Title: Cavia porcellus Ribosomal_L2_C domain-containing protein (RPL8)

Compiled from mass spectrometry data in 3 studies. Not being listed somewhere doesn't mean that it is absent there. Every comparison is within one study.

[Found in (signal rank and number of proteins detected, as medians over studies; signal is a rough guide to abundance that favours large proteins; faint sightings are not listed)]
  choroid  #780 of 6700 (1 study)
  sclera  #770 of 6100 (1 study)
  retina  #800 of 6600 (1 study)
  cochlea  #780 of 1300 (1 study)

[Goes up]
  aortic constriction plus isoproterenol heart failure vs sham control, in left ventricle free wall of guinea pig hearts: 1.3x (n=4)